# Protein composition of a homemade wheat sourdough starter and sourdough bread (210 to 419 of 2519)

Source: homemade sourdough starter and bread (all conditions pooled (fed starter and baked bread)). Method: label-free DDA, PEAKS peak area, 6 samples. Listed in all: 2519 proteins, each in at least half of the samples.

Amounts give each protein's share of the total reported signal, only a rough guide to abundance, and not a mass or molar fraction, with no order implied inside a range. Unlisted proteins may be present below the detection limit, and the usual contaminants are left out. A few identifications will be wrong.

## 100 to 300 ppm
Gene,Name,Matched species
A0A3B5XUE9,Knottin scorpion toxin-like domain-containing protein,Triticum aestivum
A0A3B5Y1S1,Uncharacterized protein,Triticum aestivum
A0A3B5Y316,Non-specific lipid-transfer protein,Triticum aestivum
A0A3B5Y3E4,NADP-dependent oxidoreductase domain-containing protein,Triticum aestivum
A0A3B6FZW8,ATP synthase subunit alpha,Triticum aestivum
A0A3B6R9D6,ATP synthase subunit alpha mitochondrial,Triticum aestivum
A0A3B6TB89,BAG domain-containing protein,Triticum aestivum
A0A8I6Y2W9,Histone H4,Hordeum vulgare
A0A8I6YNC6,Elongation factor 1-alpha,Hordeum vulgare
AO440_001065,Pyruvate kinase,Candida glabrata
AO440_002445,phosphopyruvate hydratase,Candida glabrata
AO440_002673,alcohol dehydrogenase,Candida glabrata
AO440_002886,60S ribosomal protein L2,Candida glabrata
AO440_003246,40S ribosomal protein S3,Candida glabrata
AO440_004469,Fructose-bisphosphate aldolase,Candida glabrata
AO440_005116,60S ribosomal protein L13,Candida glabrata
ASC1,Small ribosomal subunit protein RACK1,Saccharomyces cerevisiae
atp1,ATP synthase subunit alpha,Hordeum vulgare
CAMPLR22A2D_LOCUS2580,Eukaryotic translation initiation factor 5A,Triticum aestivum
CAMPLR22A2D_LOCUS2932,Uncharacterized protein,Triticum aestivum
CFC21_005477,Cupin type-1 domain-containing protein,Triticum aestivum
CFC21_006009,Uncharacterized protein,Triticum aestivum
CFC21_007624,UspA domain-containing protein,Triticum aestivum
CFC21_007684,Small ribosomal subunit protein uS8c,Triticum aestivum
CFC21_010645,Large ribosomal subunit protein uL23 N-terminal domain-containing protein,Triticum aestivum
CFC21_011030,30S ribosomal protein S4 chloroplastic,Triticum aestivum
CFC21_011909,Nucleoside diphosphate kinase,Triticum aestivum
CFC21_013530,Uncharacterized protein,Triticum aestivum
CFC21_013801,60S ribosomal protein L18a,Triticum aestivum
CFC21_015402,PA domain-containing protein,Triticum aestivum
CFC21_015603,Translation elongation factor EF1B beta/delta subunit guanine nucleotide exchange domain-containing protein,Triticum aestivum
CFC21_018090,Starch synthase chloroplastic/amyloplastic,Triticum aestivum
CFC21_018185,Large ribosomal subunit protein eL14 domain-containing protein,Triticum aestivum
CFC21_018328,FAS1 domain-containing protein,Triticum aestivum
CFC21_023608,HMA domain-containing protein,Triticum aestivum
CFC21_023673,Desiccation-related protein PCC13-62,Triticum aestivum
CFC21_025034,Small ribosomal subunit protein uS17 N-terminal domain-containing protein,Triticum aestivum
CFC21_027553,GH18 domain-containing protein,Triticum aestivum
CFC21_032454,Plant antimicrobial peptide domain-containing protein,Triticum aestivum
CFC21_034099,Small ribosomal subunit protein uS7c,Triticum aestivum
CFC21_036887,Triose-phosphate isomerase,Triticum aestivum
CFC21_037544,Methanethiol oxidase,Triticum aestivum
CFC21_038660,Pectin acetylesterase,Triticum aestivum
CFC21_039252,Uncharacterized protein,Triticum aestivum
CFC21_040519,KOW domain-containing protein,Triticum aestivum
CFC21_041610,Isocitrate dehydrogenase,Triticum aestivum
CFC21_041997,Uncharacterized protein,Triticum aestivum
CFC21_042134,Proteasome subunit alpha type,Triticum aestivum
CFC21_042262,40S ribosomal protein S24,Triticum aestivum
CFC21_042648,TRASH domain-containing protein,Triticum aestivum
CFC21_043277,Uncharacterized protein,Triticum aestivum
CFC21_046946,1 4-alpha-glucan branching enzyme,Triticum aestivum
CFC21_046993,UTP--glucose-1-phosphate uridylyltransferase,Triticum aestivum
CFC21_047390,Carbonic anhydrase,Triticum aestivum
CFC21_051222,Cupin type-1 domain-containing protein,Triticum aestivum
CFC21_051805,Histone H2A,Triticum aestivum
CFC21_051939,40S ribosomal protein S7,Triticum aestivum
CFC21_052148,Cupin type-1 domain-containing protein,Triticum aestivum
CFC21_052701,40S ribosomal protein S16,Triticum aestivum
CFC21_053282,Dehydrin,Triticum aestivum
CFC21_054424,Small ribosomal subunit protein uS15 N-terminal domain-containing protein,Triticum aestivum
CFC21_055370,Bifunctional inhibitor/plant lipid transfer protein/seed storage helical domain-containing protein,Triticum aestivum
CFC21_056412,14-3-3 protein,Triticum aestivum
CFC21_056597,Dehydrin,Triticum aestivum
CFC21_057671,Cupin type-1 domain-containing protein,Triticum aestivum
CFC21_059910,Bifunctional inhibitor/plant lipid transfer protein/seed storage helical domain-containing protein,Triticum aestivum
CFC21_061729,Cupin type-1 domain-containing protein,Triticum aestivum
CFC21_066194,Histone H2A,Triticum aestivum
CFC21_067641,SMP domain-containing protein,Triticum aestivum
CFC21_067669,beta-glucosidase,Triticum aestivum
CFC21_068241,H15 domain-containing protein,Triticum aestivum
CFC21_068459,Bowman-Birk serine protease inhibitors family domain-containing protein,Triticum aestivum
CFC21_070838,Pyruvate kinase,Triticum aestivum
CFC21_070930,Uncharacterized protein,Triticum aestivum
CFC21_073584,Ribosomal protein L13a,Triticum aestivum
CFC21_074065,H15 domain-containing protein,Triticum aestivum
CFC21_075242,RuBisCO large subunit-binding protein subunit alpha chloroplastic,Triticum aestivum
CFC21_075903,Uncharacterized protein,Triticum aestivum
CFC21_078315,FAD dependent oxidoreductase domain-containing protein,Triticum aestivum
CFC21_080209,Uncharacterized protein,Triticum aestivum
CFC21_080285,S5 DRBM domain-containing protein,Triticum aestivum
CFC21_080522,ADF-H domain-containing protein,Triticum aestivum
CFC21_083163,Uncharacterized protein,Triticum aestivum
CFC21_087522,30S ribosomal protein S11 chloroplastic,Triticum aestivum
CFC21_088134,60S ribosomal protein L6,Triticum aestivum
CFC21_088842,Large ribosomal subunit protein uL11 N-terminal domain-containing protein,Triticum aestivum
CFC21_089958,Aldehyde dehydrogenase domain-containing protein,Triticum aestivum
CFC21_090270,Aconitate hydratase,Triticum aestivum
CFC21_095327,Bifunctional inhibitor/plant lipid transfer protein/seed storage helical domain-containing protein,Triticum aestivum
CFC21_096843,Knottin scorpion toxin-like domain-containing protein,Triticum aestivum
CFC21_097319,Uncharacterized protein,Triticum aestivum
CFC21_097460,Histidine kinase/HSP90-like ATPase domain-containing protein,Triticum aestivum
CFC21_099278,60S acidic ribosomal protein P3,Triticum aestivum
CFC21_099965,Bifunctional inhibitor/plant lipid transfer protein/seed storage helical domain-containing protein,Triticum aestivum
CFC21_100466,Histidine kinase/HSP90-like ATPase domain-containing protein,Triticum aestivum
CFC21_100687,1 4-alpha-glucan branching enzyme,Triticum aestivum
cspC,Cold shock protein CspC,Lactiplantibacillus plantarum
eno1,Enolase 1,Lactiplantibacillus plantarum
hsp16.9B,16.9 kDa class I heat shock protein 2,Triticum aestivum
LOC123046228,40S ribosomal protein S17,Triticum aestivum
LOC123056724,Bowman-Birk serine protease inhibitors family domain-containing protein,Triticum aestivum
LOC123058077,Uncharacterized protein,Triticum aestivum
LOC123059094,Uncharacterized protein,Triticum aestivum
LOC123066247,Uncharacterized protein,Triticum aestivum
LOC123070589,Glutaredoxin-dependent peroxiredoxin,Triticum aestivum
LOC123071116,ATP synthase subunit alpha,Triticum aestivum
LOC123085462,Heat shock cognate 70 kDa protein,Triticum aestivum
LOC123087100,phosphoglucomutase (alpha-D-glucose-1 6-bisphosphate-dependent),Triticum aestivum
LOC123104893,Large ribosomal subunit protein uL18 C-terminal eukaryotes domain-containing protein,Triticum aestivum
LOC123119132,RRM domain-containing protein,Triticum aestivum
LOC123187066,Outer envelope pore protein 16 chloroplastic,Triticum aestivum
LOC123189218,Plectin/eS10 N-terminal domain-containing protein,Triticum aestivum
LOC123395235,Predicted protein,Hordeum vulgare
LOC123396135,Oleosin,Hordeum vulgare
LOC123398617,Serpin domain-containing protein,Hordeum vulgare
LOC123399664,Pyruvate kinase,Hordeum vulgare
LOC123399942,phosphoenolpyruvate carboxylase,Hordeum vulgare
LOC123402338,Plastidial ADP-glucose transporter,Hordeum vulgare
LOC123403956,Aconitate hydratase,Hordeum vulgare
LOC123407598,NTF2 domain-containing protein,Hordeum vulgare
LOC123408530,Bifunctional inhibitor/plant lipid transfer protein/seed storage helical domain-containing protein,Hordeum vulgare
LOC123408950,Cupin type-1 domain-containing protein,Hordeum vulgare
LOC123410525,Predicted protein,Hordeum vulgare
LOC123411776,Elongation factor 1-gamma 2,Hordeum vulgare
LOC123414133,NADP-dependent oxidoreductase domain-containing protein,Hordeum vulgare
LOC123426032,protein disulfide-isomerase,Hordeum vulgare
LOC123426547,Ribosomal protein L10e/L16 domain-containing protein,Hordeum vulgare
LOC123427450,FAS1 domain-containing protein,Hordeum vulgare
LOC123430511,Caleosin,Hordeum vulgare
LOC123430522,Caleosin,Hordeum vulgare
LOC123440252,Predicted protein,Hordeum vulgare
LOC123442442,Uncharacterized protein,Hordeum vulgare
LOC123443950,Carbonic anhydrase,Hordeum vulgare
LOC123443997,Isocitrate dehydrogenase,Hordeum vulgare
LOC123444094,Glutaredoxin-dependent peroxiredoxin,Hordeum vulgare
LOC123444140,Predicted protein,Hordeum vulgare
LOC123444459,Aspartate aminotransferase,Hordeum vulgare
LOC123444704,phosphoglycerate mutase (2 3-diphosphoglycerate-independent),Hordeum vulgare
LOC123446308,Actin,Hordeum vulgare
LOC123447910,Protein disulfide-isomerase,Hordeum vulgare
LOC123450373,Acidic protein,Hordeum vulgare
LOC123451266,GTP-binding nuclear protein,Hordeum vulgare
LOC123452650,Cupin type-1 domain-containing protein,Hordeum vulgare
LOC123453017,rRNA N-glycosylase,Hordeum vulgare
LOC542830,Secretory protein,Triticum aestivum
LOC542831,Starch synthase chloroplastic/amyloplastic,Triticum aestivum
LOC542963,Small ribosomal subunit protein eS1,Triticum aestivum
ltp7.1c,Type 2 non specific lipid transfer protein,Triticum aestivum
O64394,Thioredoxin H-type,Triticum aestivum
PDF16,Defensin,Triticum aestivum
PDF3,Defensin,Triticum aestivum
pdil4-1,protein disulfide-isomerase,Triticum aestivum
PFP-BETA,Pyrophosphate--fructose 6-phosphate 1-phosphotransferase subunit beta,Triticum aestivum
PGI1,Glucose-6-phosphate isomerase,Saccharomyces cerevisiae
Pho1,Alpha-1 4 glucan phosphorylase,Triticum aestivum
pinBv2,Puroindoline b-like protein 2v2,Triticum aestivum
PYK1,Pyruvate kinase,Maudiozyma exigua
rab,Rab protein,Triticum aestivum
RPL13B,Large ribosomal subunit protein eL13B,Saccharomyces cerevisiae
RPL13_1,60S ribosomal protein L13,Maudiozyma exigua
RPL17B,Large ribosomal subunit protein uL22B,Saccharomyces cerevisiae
RPL20B,Large ribosomal subunit protein eL20B,Saccharomyces cerevisiae
RPL26A,Large ribosomal subunit protein uL24A,Saccharomyces cerevisiae
RPL27A,Large ribosomal subunit protein eL27A,Saccharomyces cerevisiae
RPL2A,Large ribosomal subunit protein uL2A,Saccharomyces cerevisiae
RPL4B,Large ribosomal subunit protein uL4B,Saccharomyces cerevisiae
RPL7B,Large ribosomal subunit protein uL30B,Saccharomyces cerevisiae
RPL8A,Large ribosomal subunit protein eL8A,Saccharomyces cerevisiae
RPP0,Large ribosomal subunit protein uL10,Saccharomyces cerevisiae
RPS13,Small ribosomal subunit protein uS15,Saccharomyces cerevisiae
RPS17A,Small ribosomal subunit protein eS17A,Saccharomyces cerevisiae
RPS6B,Small ribosomal subunit protein eS6B,Saccharomyces cerevisiae
RPS8A,Small ribosomal subunit protein eS8A,Saccharomyces cerevisiae
SSB2,Ribosome-associated molecular chaperone SSB2,Saccharomyces cerevisiae
STM1,Suppressor protein STM1,Saccharomyces cerevisiae
TDEL0A01200,40S ribosomal protein S3,Torulaspora delbrueckii
TDEL0G03170,60S ribosomal protein L13,Torulaspora delbrueckii
tuf,Elongation factor Tu,Lactiplantibacillus plantarum
WICANDRAFT_75919,Large ribosomal subunit protein uL2 C-terminal domain-containing protein,Wickerhamomyces anomalus
wSSII-D,Starch synthase II-D,Triticum aestivum
xiI,Xylanase inhibitor,Triticum aestivum

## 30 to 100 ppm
Gene or accession,Protein name,Matched species
A0A3B5Y536,Phytocyanin domain-containing protein,Triticum aestivum
A0A3B6ARG1,40S ribosomal protein S6,Triticum aestivum
A0A3B6U437,SHSP domain-containing protein,Triticum aestivum
AO440_001690,40S ribosomal protein S13,Candida glabrata
AO440_002134,40S ribosomal protein S6,Candida glabrata
CFC21_016044,Translation elongation factor EF1B beta/delta subunit guanine nucleotide exchange domain-containing protein,Triticum aestivum
CFC21_022009,Cysteine proteinase inhibitor,Triticum aestivum
CFC21_027909,ATP synthase subunit alpha,Triticum aestivum
CFC21_037731,Knottin scorpion toxin-like domain-containing protein,Triticum aestivum
CFC21_049897,Xylanase inhibitor 725ACC,Triticum aestivum
CFC21_061475,60S ribosomal protein L7a,Triticum aestivum
EFT1,Elongation factor 2,Saccharomyces cerevisiae
eno,Enolase,Fructilactobacillus sanfranciscensis
LOC100682521,Histidine kinase/HSP90-like ATPase domain-containing protein,Triticum aestivum
LOC123054635,argininosuccinate synthase,Triticum aestivum
LOC123180603,Dihydrolipoyl dehydrogenase,Triticum aestivum
LOC123187969,Large ribosomal subunit protein uL15/eL18 domain-containing protein,Triticum aestivum
LOC123395995,Outer envelope pore protein 16-2 chloroplastic,Hordeum vulgare
LOC123409993,Basic secretory protease,Hordeum vulgare
LOC123410122,chitinase,Hordeum vulgare
LOC123424419,alanine transaminase,Hordeum vulgare
LOC123446973,Cupin type-1 domain-containing protein,Hordeum vulgare
RPL19B,Large ribosomal subunit protein eL19,Saccharomyces cerevisiae
RPL28,Large ribosomal subunit protein uL15,Saccharomyces cerevisiae
RPL36B,Large ribosomal subunit protein eL36B,Saccharomyces cerevisiae
RPS18B,Small ribosomal subunit protein uS13B,Saccharomyces cerevisiae
RPS7A,Small ribosomal subunit protein eS7A,Saccharomyces cerevisiae
SSA1,Heat shock protein SSA1,Saccharomyces cerevisiae
TIF1,ATP-dependent RNA helicase eIF4A,Saccharomyces cerevisiae